## Library-matched small molecules in feces of healthy captive cheetahs (Acinonyx jubatus)

Fresh stool was collected each morning for about a month from cheetahs at a zoo safari park. The sampling was part of an effort to understand cheetah liver necrosis syndrome, which had affected several animals in the collection. Dried stool was extracted with aqueous methanol and analysed by reversed-phase liquid chromatography with tandem mass spectrometry in positive ion mode. Compounds were named by matching their fragment spectra to reference libraries, so only a small subset of the fecal chemistry is identified.

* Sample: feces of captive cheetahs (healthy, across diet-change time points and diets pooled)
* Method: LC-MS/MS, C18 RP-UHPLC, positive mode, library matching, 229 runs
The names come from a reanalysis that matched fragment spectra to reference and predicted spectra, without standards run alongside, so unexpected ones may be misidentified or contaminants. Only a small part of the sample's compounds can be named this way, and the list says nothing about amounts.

Tryptophan: found in 219 of 229 runs; 12-Ketolithocholic acid: found in 212 of 229 runs; Tyrosine: found in 209 of 229 runs; Lumichrome: found in 149 of 229 runs; Trihydroxycholestanoic acid: found in 128 of 229 runs; Soyaspongenol C: found in 116 of 229 runs; Riboflavin: found in 105 of 229 runs; Cholic acid: found in 61 of 229 runs; 3a-7,12-Diketo-cholanic acid: found in 53 of 229 runs; Tyrosyl-proline: found in 36 of 229 runs; Phenylalanine: found in 31 of 229 runs; Glycocholic acid: found in 15 of 229 runs; Thiamine: found in 15 of 229 runs; Tyramine: found in 15 of 229 runs; Valylproline: found in 15 of 229 runs; Dihydrodaidzein: found in 13 of 229 runs.

Bile acids are prominent, from the primary cholic acid and its glycine conjugate to the bacterially oxidised 12-ketolithocholic and 7,12-diketo forms, along with the cholesterol-to-bile-acid intermediate trihydroxycholestanoic acid. Soyasapogenol-type saponin aglycones and dihydrodaidzein, a gut-bacterial product of the soy isoflavone daidzein, point to plant ingredients in the captive diet rather than to anything the cat makes itself. Lumichrome is a breakdown product of riboflavin, so the two are expected together in feces. The runs are repeated daily samples from only a few cheetahs, so they are not independent animals.